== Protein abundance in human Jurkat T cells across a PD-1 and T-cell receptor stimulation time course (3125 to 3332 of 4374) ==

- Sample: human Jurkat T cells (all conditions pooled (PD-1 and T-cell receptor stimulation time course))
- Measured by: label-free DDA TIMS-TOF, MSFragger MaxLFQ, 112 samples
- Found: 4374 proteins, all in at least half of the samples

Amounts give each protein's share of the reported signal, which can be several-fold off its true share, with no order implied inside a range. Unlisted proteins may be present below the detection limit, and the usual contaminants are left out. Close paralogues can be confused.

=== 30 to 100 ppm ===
- Alanine--tRNA ligase, mitochondrial (AARS2) [Q5JTZ9]
- ATP-binding cassette sub-family F member 3 (ABCF3) [Q9NUQ8]
- Acyl-CoA-binding domain-containing protein 6 (ACBD6) [Q9BR61]
- Medium-chain acyl-CoA ligase ACSF2, mitochondrial (ACSF2) [Q96CM8]
- A-kinase anchor protein 17A (AKAP17A) [Q02040]
- Delta-aminolevulinic acid dehydratase (ALAD) [P13716]
- Ankyrin repeat and LEM domain-containing protein 2 (ANKLE2) [Q86XL3]
- Ankyrin repeat domain-containing protein 13A (ANKRD13A) [Q8IZ07]
- Serine/threonine-protein phosphatase 6 regulatory ankyrin repeat subunit A (ANKRD28) [O15084]
- Anoctamin-6 (ANO6) [Q4KMQ2]
- MICOS complex subunit MIC26 (APOO) [Q9BUR5]
- ADP-ribosylation factor-like protein 8A (ARL8A) [Q96BM9]
- Autophagy-related protein 101 (ATG101) [Q9BSB4]
- Autophagy protein 5 (ATG5) [Q9H1Y0]
- Calcium-transporting ATPase type 2C member 1 (ATP2C1) [P98194]
- Protein bicaudal D homolog 2 (BICD2) [Q8TD16]
- Myc box-dependent-interacting protein 1 (BIN1) [O00499]
- RecQ-like DNA helicase BLM (BLM) [P54132]
- BRO1 domain-containing protein BROX (BROX) [Q5VW32]
- TATA-binding protein-associated factor 172 (BTAF1) [O14981]
- Caspase activity and apoptosis inhibitor 1 (CAAP1) [Q9H8G2]
- Calcium-binding and coiled-coil domain-containing protein 2 (CALCOCO2) [Q13137]
- Coiled-coil domain-containing protein 22 (CCDC22) [O60826]
- Coiled-coil domain-containing protein 6 (CCDC6) [Q16204]
- T-cell-specific surface glycoprotein CD28 (CD28) [P10747]
- Pre-mRNA-processing factor 17 (CDC40) [O60508]
- Centromere-associated protein E (CENPE) [Q02224]
- Centrosomal protein of 41 kDa (CEP41) [Q9BYV8]
- Cilia- and flagella-associated protein 20 (CFAP20) [Q9Y6A4]
- Chromatin assembly factor 1 subunit A (CHAF1A) [Q13111]
- Chromatin assembly factor 1 subunit B (CHAF1B) [Q13112]
- Protein CIP2A (CIP2A) [Q8TCG1]
- Calmegin (CLGN) [O14967]
- Lipid scramblase CLPTM1L (CLPTM1L) [Q96KA5]
- Cytochrome c oxidase assembly factor 7 (COA7) [Q96BR5]
- Conserved oligomeric Golgi complex subunit 7 (COG7) [P83436]
- Carboxypeptidase D (CPD) [O75976]
- Cartilage-associated protein (CRTAP) [O75718]
- CUE domain-containing protein 2 (CUEDC2) [Q9H467]
- Copper homeostasis protein cutC homolog (CUTC) [Q9NTM9]
- Pre-mRNA-splicing factor CWC25 homolog (CWC25) [Q9NXE8]
- CWF19-like protein 1 (CWF19L1) [Q69YN2]
- CWF19-like protein 2 (CWF19L2) [Q2TBE0]
- Putative hydrolase DDAH2 (DDAH2) [O95865]
- ATP-dependent DNA helicase DDX31 (DDX31) [Q9H8H2]
- Peroxisomal 2,4-dienoyl-CoA reductase [(3E)-enoyl-CoA-producing] (DECR2) [Q9NUI1]
- Probable ATP-dependent RNA helicase DHX37 (DHX37) [Q8IY37]
- Protein diaphanous homolog 2 (DIAPH2) [O60879]
- Dedicator of cytokinesis protein 10 (DOCK10) [Q96BY6]
- Dysbindin (DTNBP1) [Q96EV8]
- Nondiscriminating glutamyl-tRNA synthetase EARS2, mitochondrial (EARS2) [Q5JPH6]
- Elongation factor-like GTPase 1 (EFL1) [Q7Z2Z2]
- Eukaryotic translation initiation factor 4H (EIF4H) [Q15056]
- RNA polymerase II elongation factor ELL (ELL) [P55199]
- ER membrane protein complex subunit 1 (EMC1) [Q8N766]
- Exocyst complex component 1 (EXOC1) [Q9NV70]
- Protein FAM118B (FAM118B) [Q9BPY3]
- Protein FAM32A (FAM32A) [Q9Y421]
- Protein FAM98C (FAM98C) [Q17RN3]
- F-BAR domain only protein 1 (FCHO1) [O14526]
- Fermitin family homolog 2 (FERMT2) [Q96AC1]
- Fragile X messenger ribonucleoprotein 1 (FMR1) [Q06787]
- Ketosamine-3-kinase (FN3KRP) [Q9HA64]
- Folylpolyglutamate synthase, mitochondrial (FPGS) [Q05932]
- Frataxin, mitochondrial (FXN) [Q16595]
- Lysosomal alpha-glucosidase (GAA) [P10253]
- Gamma-aminobutyric acid receptor-associated protein (GABARAP) [O95166]
- GA-binding protein alpha chain (GABPA) [Q06546]
- UDP-glucose 4-epimerase (GALE) [Q14376]
- Trans-acting T-cell-specific transcription factor GATA-3 (GATA3) [P23771]
- GTP cyclohydrolase 1 (GCH1) [P30793]
- GTPase IMAP family member 6 (GIMAP6) [Q6P9H5]
- GEM-interacting protein (GMIP) [Q9P107]
- Golgi phosphoprotein 3 (GOLPH3) [Q9H4A6]
- Golgi-associated PDZ and coiled-coil motif-containing protein (GOPC) [Q9HD26]
- Glycerol-3-phosphate dehydrogenase 1-like protein (GPD1L) [Q8N335]
- Transcription initiation factor IIE subunit beta (GTF2E2) [P29084]
- Histone deacetylase 3 (HDAC3) [O15379]
- Protein HGH1 homolog (HGH1) [Q9BTY7]
- Huntingtin-interacting protein 1-related protein (HIP1R) [O75146]
- 3-hydroxy-3-methylglutaryl-coenzyme A reductase (HMGCR) [P04035]
- Estradiol 17-beta-dehydrogenase 11 (HSD17B11) [Q8NBQ5]
- Heat shock 70 kDa protein 13 (HSPA13) [P48723]
- Type II inositol 1,4,5-trisphosphate 5-phosphatase (INPP5B) [P32019]
- Integrator complex subunit 14 (INTS14) [Q96SY0]
- Importin-8 (IPO8) [O15397]
- Histone acetyltransferase KAT8 (KAT8) [Q9H7Z6]
- Chromosome-associated kinesin KIF4A (KIF4A) [O95239]
- Lysine-rich nucleolar protein 1 (KNOP1) [Q1ED39]
- GTPase KRas (KRAS) [P01116]
- Ragulator complex protein LAMTOR3 (LAMTOR3) [Q9UHA4]
- La-related protein 7 (LARP7) [Q4G0J3]
- LIM domain-binding protein 1 (LDB1) [Q86U70]
- DNA ligase 4 (LIG4) [P49917]
- LIM domain-containing protein 1 (LIMD1) [Q9UGP4]
- Leucine-rich repeat flightless-interacting protein 2 (LRRFIP2) [Q9Y608]
- Protein LSM14 homolog B (LSM14B) [Q9BX40]
- Mediator of RNA polymerase II transcription subunit 1 (MED1) [Q15648]
- Mitochondrial fission factor (MFF) [Q9GZY8]
- Glutathione S-transferase 3, mitochondrial (MGST3) [O14880]
- DNA mismatch repair protein Mlh1 (MLH1) [P40692]
- Target of rapamycin complex subunit LST8 (MLST8) [Q9BVC4]
- Corrinoid adenosyltransferase MMAB (MMAB) [Q96EY8]
- Meiotic nuclear division protein 1 homolog (MND1) [Q9BWT6]
- Large ribosomal subunit protein mL37 (MRPL37) [Q9BZE1]
- Large ribosomal subunit protein mL62 (MRPL58) [Q14197]
- Small ribosomal subunit protein bS21m (MRPS21) [P82921]
- Microtubule cross-linking factor 1 (MTCL1) [Q9Y4B5]
- Phosphatidylinositol-3,5-bisphosphate 3-phosphatase MTMR14 (MTMR14) [Q8NCE2]
- Phosphatidylinositol-3,5-bisphosphate 3-phosphatase MTMR2 (MTMR2) [Q13614]
- N-alpha-acetyltransferase 35, NatC auxiliary subunit (NAA35) [Q5VZE5]
- NADH dehydrogenase [ubiquinone] 1 alpha subcomplex subunit 2 (NDUFA2) [O43678]
- Complex I intermediate-associated protein 30, mitochondrial (NDUFAF1) [Q9Y375]
- NADH dehydrogenase [ubiquinone] iron-sulfur protein 7, mitochondrial (NDUFS7) [O75251]
- NFATC2-interacting protein (NFATC2IP) [Q8NCF5]
- Nipped-B-like protein (NIPBL) [Q6KC79]
- Nuclear receptor 2C2-associated protein (NR2C2AP) [Q86WQ0]
- Kinetochore-associated protein NSL1 homolog (NSL1) [Q96IY1]
- Non-structural maintenance of chromosomes element 3 homolog (NSMCE3) [Q96MG7]
- 5'-nucleotidase domain-containing protein 2 (NT5DC2) [Q9H857]
- NudC domain-containing protein 3 (NUDCD3) [Q8IVD9]
- Origin recognition complex subunit 2 (ORC2) [Q13416]
- Origin recognition complex subunit 3 (ORC3) [Q9UBD5]
- Oxysterol-binding protein-related protein 11 (OSBPL11) [Q9BXB4]
- Ubiquitin thioesterase otulin (OTULIN) [Q96BN8]
- 3-oxoacyl-[acyl-carrier-protein] synthase, mitochondrial (OXSM) [Q9NWU1]
- Polyadenylate-binding protein-interacting protein 2 (PAIP2) [Q9BPZ3]
- Prenylcysteine oxidase 1 (PCYOX1) [Q9UHG3]
- Ethanolamine-phosphate cytidylyltransferase (PCYT2) [Q99447]
- Programmed cell death protein 4 (PDCD4) [Q53EL6]
- Retinal rod rhodopsin-sensitive cGMP 3',5'-cyclic phosphodiesterase subunit delta (PDE6D) [O43924]
- Protein pelota homolog (PELO) [Q9BRX2]
- Glycerol-3-phosphate phosphatase (PGP) [A6NDG6]
- Phosphorylase b kinase gamma catalytic chain, liver/testis isoform (PHKG2) [P15735]
- PIH1 domain-containing protein 1 (PIH1D1) [Q9NWS0]
- 1-phosphatidylinositol 4,5-bisphosphate phosphodiesterase gamma-2 (PLCG2) [P16885]
- Procollagen-lysine,2-oxoglutarate 5-dioxygenase 1 (PLOD1) [Q02809]
- DNA polymerase beta (POLB) [P06746]
- DNA polymerase subunit gamma-1 (POLG) [P54098]
- DNA-directed RNA polymerase III subunit RPC2 (POLR3B) [Q9NW08]
- POU domain, class 2, transcription factor 1 (POU2F1) [P14859]
- RING-type E3 ubiquitin-protein ligase PPIL2 (PPIL2) [Q13356]
- Calcineurin subunit B type 1 (PPP3R1) [P63098]
- Protein kinase C iota type (PRKCI) [P41743]
- Protein arginine N-methyltransferase 3 (PRMT3) [O60678]
- Putative peptidyl-tRNA hydrolase PTRHD1 (PTRHD1) [Q6GMV3]
- Sulfhydryl oxidase 2 (QSOX2) [Q6ZRP7]
- Ras-related protein Rap-2b (RAP2B) [P61225]
- RNA-binding protein 6 (RBM6) [P78332]
- RNA binding motif protein, X-linked-like-1 (RBMXL1) [Q96E39]
- RCC1 domain-containing protein 1 (RCCD1) [A6NED2]
- REST corepressor 3 (RCOR3) [Q9P2K3]
- Riboflavin kinase (RFK) [Q969G6]
- Mitochondrial Rho GTPase 2 (RHOT2) [Q8IXI1]
- RAB7A-interacting MON1-CCZ1 complex subunit 1 (RIMOC1) [A6NDU8]
- Ribonuclease T2 (RNASET2) [O00584]
- E3 ubiquitin-protein ligase RNF5 (RNF5) [Q99942]
- RNA polymerase II-associated protein 1 (RPAP1) [Q9BWH6]
- Putative RNA polymerase II subunit B1 CTD phosphatase RPAP2 (RPAP2) [Q8IXW5]
- Ribosomal protein eL22-like (RPL22L1) [Q6P5R6]
- Ras-related protein R-Ras2 (RRAS2) [P62070]
- RNA polymerase I-specific transcription initiation factor RRN3 (RRN3) [Q9NYV6]
- Runt-related transcription factor 3 (RUNX3) [Q13761]
- Epimerase family protein SDR39U1 (SDR39U1) [Q9NRG7]
- Translocation protein SEC62 (SEC62) [Q99442]
- Translocation protein SEC63 homolog (SEC63) [Q9UGP8]
- Long-chain fatty acid transport protein 4 (SLC27A4) [Q6P1M0]
- SLC35A4 upstream open reading frame protein (SLC35A4) [L0R6Q1]
- Mothers against decapentaplegic homolog 4 (SMAD4) [Q13485]
- Stromal membrane-associated protein 2 (SMAP2) [Q8WU79]
- SWI/SNF-related matrix-associated actin-dependent regulator of chromatin subfamily D member 1 (SMARCD1) [Q96GM5]
- Serine/threonine-protein kinase SMG1 (SMG1) [Q96Q15]
- Vacuolar-sorting protein SNF8 (SNF8) [Q96H20]
- Kinetochore protein Spc25 (SPC25) [Q9HBM1]
- Spectrin beta chain, non-erythrocytic 2 (SPTBN2) [O15020]
- STAM-binding protein (STAMBP) [O95630]
- StAR-related lipid transfer protein 7, mitochondrial (STARD7) [Q9NQZ5]
- Serine/threonine-protein kinase 10 (STK10) [O94804]
- Syntaxin-12 (STX12) [Q86Y82]
- Transcription elongation factor SPT4 (SUPT4H1) [P63272]
- Surfeit locus protein 6 (SURF6) [O75683]
- T-cell acute lymphocytic leukemia protein 1 (TAL1) [P17542]
- Phosphatidate cytidylyltransferase, mitochondrial (TAMM41) [Q96BW9]
- Threonine--tRNA ligase, mitochondrial (TARS2) [Q9BW92]
- Transcription factor 7 (TCF7) [P36402]
- Protein THEM6 (THEM6) [Q8WUY1]
- Probable tRNA(His) guanylyltransferase (THG1L) [Q9NWX6]
- Fructose-2,6-bisphosphatase TIGAR (TIGAR) [Q9NQ88]
- Transmembrane protein 33 (TMEM33) [P57088]
- Tonsoku-like protein (TONSL) [Q96HA7]
- E3 ubiquitin-protein ligase TRIM4 (TRIM4) [Q9C037]
- E3 ubiquitin-protein ligase TRIM56 (TRIM56) [Q9BRZ2]
- Activating signal cointegrator 1 (TRIP4) [Q15650]
- tRNA (guanine(37)-N(1))-methyltransferase (TRMT5) [Q32P41]
- E3 ubiquitin-protein ligase UBR2 (UBR2) [Q8IWV8]
- Small subunit processome component 20 homolog (UTP20) [O75691]
- Vesicle-associated membrane protein 3 (VAMP3) [Q15836]
- von Hippel-Lindau disease tumor suppressor (VHL) [P40337]
- Vacuolar protein sorting-associated protein 11 homolog (VPS11) [Q9H270]
- Vacuolar protein sorting-associated protein 16 homolog (VPS16) [Q9H269]
- WASH complex subunit 5 (WASHC5) [Q12768]
- WD repeat-containing protein 18 (WDR18) [Q9BV38]
- WD repeat-containing protein 55 (WDR55) [Q9H6Y2]
- ATPase WRNIP1 (WRNIP1) [Q96S55]
- Exportin-6 (XPO6) [Q96QU8]
- Splicing factor YJU2 (YJU2) [Q9BW85]
- ATP-dependent zinc metalloprotease YME1L1 (YME1L1) [Q96TA2]
- mRNA decay activator protein ZFP36L2 (ZFP36L2) [P47974]